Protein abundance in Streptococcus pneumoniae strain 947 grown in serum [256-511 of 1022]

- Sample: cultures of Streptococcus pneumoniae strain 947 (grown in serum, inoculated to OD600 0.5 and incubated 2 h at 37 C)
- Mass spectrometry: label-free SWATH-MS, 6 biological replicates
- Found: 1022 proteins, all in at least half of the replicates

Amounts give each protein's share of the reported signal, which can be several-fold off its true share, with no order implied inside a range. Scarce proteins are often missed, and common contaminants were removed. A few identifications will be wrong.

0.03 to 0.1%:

| id | protein name |
| --- | --- |
| accA | Acetyl-coenzyme A carboxylase carboxyl transferase subunit alpha |
| atpB | V-type ATP synthase beta chain |
| cmk | Cytidylate kinase |
| ddl | D-alanine--D-alanine ligase |
| deoC | Deoxyribose-phosphate aldolase |
| galT | Galactose-1-phosphate uridylyltransferase |
| ligA | DNA ligase |
| murA1 | UDP-N-acetylglucosamine 1-carboxyvinyltransferase 1 |
| pepX | Xaa-Pro dipeptidyl-peptidase |
| prfC | Peptide chain release factor 3 |
| proA | Gamma-glutamyl phosphate reductase |
| pyrG | CTP synthase |
| SPP_0289 | UPF0210 protein SPP_0289 |
| thrS | Threonine--tRNA ligase |
| WP_000002996.1 | UMP kinase |
| WP_000011003.1 | DEAD/DEAH box helicase |
| WP_000021543.1 | methionine--tRNA ligase |
| WP_000022268.1 | cell division ATP-binding protein FtsE |
| WP_000030213.1 | alkaline shock response membrane anchor protein AmaP |
| WP_000032273.1 | transcription termination/antitermination protein NusA |
| WP_000032458.1 | cation-translocating P-type ATPase |
| WP_000032551.1 | S-ribosylhomocysteine lyase |
| WP_000038738.1 | glycine--tRNA ligase subunit alpha |
| WP_000047000.1 | galactokinase |
| WP_000048090.1 | UDP-N-acetylmuramate--L-alanine ligase |
| WP_000079148.1 | universal stress protein |
| WP_000085022.1 | ribulose-phosphate 3-epimerase |
| WP_000088777.1 | saccharopine dehydrogenase family protein |
| WP_000102464.1 | lysine--tRNA ligase |
| WP_000105361.1 | thiamine pyrophosphate-dependent dehydrogenase E1 component subunit alpha |
| WP_000106346.1 | ATP-dependent Clp protease ATP-binding subunit ClpX |
| WP_000108189.1 | 5-methyltetrahydropteroyltriglutamate--homocysteine S-methyltransferase |
| WP_000109217.1 | phosphate ABC transporter ATP-binding protein |
| WP_000119153.1 | GntR family transcriptional regulator |
| WP_000137358.1 | dihydroxy-acid dehydratase |
| WP_000138517.1 | pyridoxal 5'-phosphate synthase lyase subunit PdxS |
| WP_000143265.1 |  |
| WP_000158452.1 | accessory Sec system glycosyltransferase GtfA |
| WP_000160197.1 | 50S ribosomal protein L3 |
| WP_000163033.1 | RNase adapter RapZ |
| WP_000163703.1 | methionyl-tRNA formyltransferase |
| WP_000164301.1 | ROK family protein |
| WP_000165444.1 | tryptophan--tRNA ligase |
| WP_000167081.1 | bifunctional phosphoribosylaminoimidazolecarboxamide formyltransferase/IMP cyclohydrolase |
| WP_000167622.1 | [acyl-carrier-protein] S-malonyltransferase |
| WP_000169270.1 | 6-phospho-beta-galactosidase |
| WP_000170936.1 | orotate phosphoribosyltransferase |
| WP_000179638.1 | type I DNA topoisomerase |
| WP_000182971.1 | ABC transporter permease/substrate-binding protein |
| WP_000191784.1 | V-type ATP synthase subunit A |
| WP_000201300.1 | ribosome biogenesis GTPase YlqF |
| WP_000205157.1 | peptide cleavage/export ABC transporter BlpA |
| WP_000209199.1 | glutamyl aminopeptidase |
| WP_000216436.1 | Asp23/Gls24 family envelope stress response protein |
| WP_000219018.1 | branched-chain amino acid aminotransferase |
| WP_000219823.1 | LemA family protein |
| WP_000219938.1 | DegV family protein |
| WP_000221713.1 | bifunctional hydroxymethylpyrimidine kinase/phosphomethylpyrimidine kinase |
| WP_000229754.1 | LLM class flavin-dependent oxidoreductase |
| WP_000229856.1 | DNA starvation/stationary phase protection protein |
| WP_000238265.1 | GntR family transcriptional regulator |
| WP_000244118.1 | oligoendopeptidase F |
| WP_000248305.1 | glycyl radical protein |
| WP_000249550.1 | type II/IV secretion system protein |
| WP_000260025.1 | protein jag |
| WP_000268761.1 | 30S ribosomal protein S16 |
| WP_000290417.1 | 50S ribosomal protein L32 |
| WP_000301210.1 | F0F1 ATP synthase subunit gamma |
| WP_000358336.1 | sugar transferase |
| WP_000359134.1 | RNA-binding transcriptional accessory protein |
| WP_000359341.1 | PTS lactose transporter subunit IIBC |
| WP_000361173.1 | phosphoribosylformylglycinamidine synthase |
| WP_000366348.1 | pyridoxal phosphate-dependent aminotransferase |
| WP_000366720.1 | polyamine aminopropyltransferase |
| WP_000389894.1 | glycosyltransferase |
| WP_000400073.1 | enoyl-CoA hydratase |
| WP_000404940.1 | ribonuclease Y |
| WP_000406251.1 | Stp1/IreP family PP2C-type Ser/Thr phosphatase |
| WP_000411764.1 | acetolactate synthase large subunit |
| WP_000411858.1 | U32 family peptidase |
| WP_000422599.1 | YihA family ribosome biogenesis GTP-binding protein |
| WP_000435544.1 | oligoendopeptidase F |
| WP_000438289.1 | nucleoside-diphosphate kinase |
| WP_000440801.1 | 30S ribosomal protein S17 |
| WP_000443573.1 | DUF1797 family protein |
| WP_000446531.1 | primosomal protein DnaI |
| WP_000448724.1 | alpha-ketoacid dehydrogenase subunit beta |
| WP_000451134.1 | 50S ribosomal protein L11 methyltransferase |
| WP_000461502.1 | hypothetical protein |
| WP_000466297.1 | translation initiation factor IF-3 |
| WP_000466720.1 | isoprenyl transferase |
| WP_000507059.1 | IreB family regulatory phosphoprotein |
| WP_000510591.1 | Asp23/Gls24 family envelope stress response protein |
| WP_000522333.1 | signal recognition particle-docking protein FtsY |
| WP_000537365.1 | sodium:solute symporter |
| WP_000542472.1 | aspartate-semialdehyde dehydrogenase |
| WP_000565531.1 | ABC transporter ATP-binding protein |
| WP_000571283.1 | ABC transporter ATP-binding protein |
| WP_000571779.1 | accessory Sec system glycosylation chaperone GtfB |
| WP_000578309.1 | DUF4479 domain-containing protein |
| WP_000581147.1 | DNA polymerase III subunit beta |
| WP_000587444.1 | bifunctional riboflavin kinase/FAD synthetase |
| WP_000590640.1 | response regulator transcription factor |
| WP_000591094.1 | cysteine--tRNA ligase |
| WP_000595758.1 | hypothetical protein |
| WP_000613477.1 | ATP-dependent Clp protease proteolytic subunit |
| WP_000614540.1 | Stk1 family PASTA domain-containing Ser/Thr kinase |
| WP_000619143.1 | metal ABC transporter ATP-binding protein |
| WP_000627748.1 | SAM-dependent DNA methyltransferase |
| WP_000638502.1 | 2-C-methyl-D-erythritol 4-phosphate cytidylyltransferase |
| WP_000638789.1 | copper homeostasis protein CutC |
| WP_000664181.1 | capsular polysaccharide biosynthesis protein CpsC |
| WP_000671113.1 | DEAD/DEAH box helicase |
| WP_000671373.1 | fibronectin-binding SSURE repeat adhesin PavB |
| WP_000673689.1 | NAD(P)H-dependent oxidoreductase |
| WP_000688706.1 | alpha-xylosidase |
| WP_000694502.1 | MetQ/NlpA family ABC transporter substrate-binding protein |
| WP_000699369.1 | pyroglutamyl-peptidase I |
| WP_000702173.1 | 3-dehydroquinate synthase |
| WP_000703180.1 | HD domain-containing protein |
| WP_000717456.1 | phosphate acyltransferase PlsX |
| WP_000722076.1 | response regulator transcription factor |
| WP_000724953.1 | amino acid ABC transporter substrate-binding protein |
| WP_000726146.1 | ABC transporter substrate-binding protein |
| WP_000726273.1 | transporter substrate-binding domain-containing protein |
| WP_000728637.1 | efflux RND transporter periplasmic adaptor subunit |
| WP_000742290.1 | YbbR-like domain-containing protein |
| WP_000744835.1 | PLP-dependent aminotransferase family protein |
| WP_000747289.1 | 4-alpha-glucanotransferase |
| WP_000747771.1 | D-alanyl-D-alanine carboxypeptidase family protein |
| WP_000753884.1 | choline-binding protein A |
| WP_000759902.1 | ABC transporter permease |
| WP_000767472.1 | exodeoxyribonuclease III |
| WP_000767762.1 | type I 3-dehydroquinate dehydratase |
| WP_000772184.1 | phosphoribosylamine--glycine ligase |
| WP_000777760.1 | hypothetical protein |
| WP_000777777.1 | pyridoxal phosphate-dependent aminotransferase |
| WP_000792154.1 | peptide ABC transporter substrate-binding protein |
| WP_000795204.1 | YSIRK-type signal peptide-containing protein |
| WP_000808436.1 | hypothetical protein |
| WP_000822864.1 | hypothetical protein |
| WP_000837350.1 | transporter substrate-binding domain-containing protein |
| WP_000845290.1 | formate--tetrahydrofolate ligase |
| WP_000850024.1 | bifunctional pyr operon transcriptional regulator/uracil phosphoribosyltransferase PyrR |
| WP_000852948.1 | ketoacyl-ACP synthase III |
| WP_000856512.1 | diaminopimelate decarboxylase |
| WP_000858246.1 | siderophore ABC transporter substrate-binding protein |
| WP_000863509.1 | cysteine desulfurase |
| WP_000864220.1 | 50S ribosomal protein L9 |
| WP_000866065.1 | response regulator transcription factor |
| WP_000892185.1 | hypoxanthine phosphoribosyltransferase |
| WP_000895040.1 | DUF948 domain-containing protein |
| WP_000900660.1 | RIP metalloprotease RseP |
| WP_000903548.1 | SIS domain-containing protein |
| WP_000917330.1 | co-chaperone GroES |
| WP_000917600.1 | DeoR/GlpR transcriptional regulator |
| WP_000920643.1 | DeoR/GlpR transcriptional regulator |
| WP_000929854.1 | ABC transporter ATP-binding protein |
| WP_000940730.1 | GTP-sensing pleiotropic transcriptional regulator CodY |
| WP_000946463.1 | phosphate signaling complex protein PhoU |
| WP_000961567.1 | phenylalanine--tRNA ligase subunit beta |
| WP_000963680.1 | DNA mismatch repair protein MutS |
| WP_000979235.1 | DNA-directed RNA polymerase subunit omega |
| WP_000981526.1 | YbaB/EbfC family nucleoid-associated protein |
| WP_000998532.1 | hydroxymethylglutaryl-CoA synthase |
| WP_001028801.1 | peptide chain release factor 1 |
| WP_001030031.1 | rhodanese-related sulfurtransferase |
| WP_001032485.1 | YSIRK-type signal peptide-containing protein |
| WP_001034415.1 | arginine repressor |
| WP_001035700.1 | polysaccharide biosynthesis protein |
| WP_001051780.1 | DUF3042 family protein |
| WP_001052244.1 | acetyl-CoA carboxylase biotin carboxyl carrier protein |
| WP_001063387.1 | ATP-dependent Clp protease ATP-binding subunit |
| WP_001066288.1 | molecular chaperone DnaJ |
| WP_001077206.1 | M42 family peptidase |
| WP_001096313.1 | amino acid ABC transporter ATP-binding protein |
| WP_001099680.1 | aldo/keto reductase |
| WP_001135651.1 | N-acetylmannosamine-6-phosphate 2-epimerase |
| WP_001142507.1 | polysaccharide biosynthesis tyrosine autokinase CpsD |
| WP_001200084.1 | tRNA 4-thiouridine(8) synthase ThiI |
| WP_001202947.1 | pyrimidine-nucleoside phosphorylase |
| WP_001209588.1 | glutathione-disulfide reductase |
| WP_001219146.1 | response regulator transcription factor |
| WP_001222228.1 | rRNA pseudouridine synthase |
| WP_001227083.1 | UDP-N-acetylglucosamine 1-carboxyvinyltransferase |
| WP_001227307.1 | transporter substrate-binding domain-containing protein |
| WP_001227738.1 | DUF1002 domain-containing protein |
| WP_001229511.1 | peptidoglycan bridge formation alanyltransferase MurN |
| WP_001242285.1 | anaerobic ribonucleoside-triphosphate reductase |
| WP_001246755.1 | N-carbamoylputrescine amidase |
| WP_001269866.1 | chorismate synthase |
| WP_001274000.1 | 30S ribosomal protein S20 |
| WP_001279131.1 | ABC transporter ATP-binding protein |
| WP_001282958.1 | tRNA 2-thiouridine(34) synthase MnmA |
| WP_001284639.1 | HU family DNA-binding protein |
| WP_001293845.1 | aspartate carbamoyltransferase |
| WP_001294320.1 | mannose-6-phosphate isomerase, class I |
| WP_001808467.1 | cell division regulator GpsB |
| WP_001809310.1 | pur operon repressor |
| WP_001813261.1 | phenylalanine--tRNA ligase subunit alpha |
| WP_001813565.1 | 3-phosphoshikimate 1-carboxyvinyltransferase |
| WP_001813611.1 | ABC transporter ATP-binding protein |
| WP_001836998.1 | DNA polymerase I |
| WP_010976600.1 | DivIVA domain-containing protein |
| WP_012386728.1 | DNA polymerase III subunit alpha |
| WP_012386808.1 | HPr kinase/phosphorylase |
| WP_012386878.1 | DegT/DnrJ/EryC1/StrS aminotransferase family protein |
| WP_012386936.1 | serine protease |
| WP_127820895.1 | LPXTG cell wall anchor domain-containing protein |
| WP_127820896.1 | PTS glucose/maltose transporter subunit IIBCA |
| WP_127820909.1 | sugar-phosphatase |
| WP_127820911.1 | nicotinate phosphoribosyltransferase |
| WP_127820922.1 | YSIRK-type signal peptide-containing protein |
| WP_127820923.1 | ATP-dependent Clp protease ATP-binding subunit |

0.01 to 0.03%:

| gene or accession | description |
| --- | --- |
| dapB | 4-hydroxy-tetrahydrodipicolinate reductase |
| WP_000021242.1 | DUF536 domain-containing protein |
| WP_000029056.1 | SAM-dependent DNA methyltransferase |
| WP_000037113.1 | DUF2969 domain-containing protein |
| WP_000091072.1 | LytR family transcriptional regulator |
| WP_000121618.1 | 4-hydroxy-tetrahydrodipicolinate synthase |
| WP_000151313.1 | nicotinate-nucleotide adenylyltransferase |
| WP_000268654.1 | CBS domain-containing protein |
| WP_000348122.1 | aquaporin family protein |
| WP_000354336.1 | ribonuclease Z |
| WP_000357836.1 | Hsp33 family molecular chaperone HslO |
| WP_000364990.1 | YneF family protein |
| WP_000370271.1 | 1,4-alpha-glucan branching protein GlgB |
| WP_000391210.1 | ribosome biogenesis GTPase YqeH |
| WP_000403193.1 | RluA family pseudouridine synthase |
| WP_000451369.1 | class 1b ribonucleoside-diphosphate reductase subunit beta |
| WP_000455285.1 | glycoside hydrolase family 32 protein |
| WP_000508615.1 | histidine phosphatase family protein |
| WP_000573793.1 | glycosyltransferase |
| WP_000660615.1 | chromosomal replication initiator protein DnaA |
| WP_000724960.1 | amino acid ABC transporter substrate-binding protein |
| WP_000727278.1 | PDZ domain-containing protein |
| WP_000731918.1 | peptidylprolyl isomerase |
| WP_000746338.1 | phosphate ABC transporter substrate-binding protein PstS |
| WP_000811482.1 | ABC transporter ATP-binding protein |
| WP_000849621.1 | ribonucleotide reductase assembly protein NrdI |
| WP_000855754.1 | 23S rRNA (guanosine(2251)-2'-O)-methyltransferase RlmB |
| WP_000865691.1 | tRNA (adenosine(37)-N6)-threonylcarbamoyltransferase complex dimerization subunit type 1 TsaB |
| WP_000866698.1 | response regulator transcription factor |
| WP_000873985.1 | lipoate--protein ligase |
| WP_000889093.1 | arsenate reductase family protein |
| WP_000915928.1 | NAD(P)H-dependent oxidoreductase |
| WP_001028057.1 | tryptophan synthase subunit beta |
| WP_001048153.1 | signal peptidase I |
| WP_001102216.1 | proteinase |
| WP_001123793.1 | bifunctional (p)ppGpp synthetase/guanosine-3',5'-bis(diphosphate) 3'-pyrophosphohydrolase |
| WP_001141619.1 | nucleoid-associated protein |
| WP_001278301.1 | HIT family protein |
| WP_050101952.1 | TRZ/ATZ family protein |
| WP_078145250.1 | Gfo/Idh/MocA family oxidoreductase |
| WP_127820893.1 | aminoglycoside phosphotransferase |
| WP_127820910.1 | TIGR01457 family HAD-type hydrolase |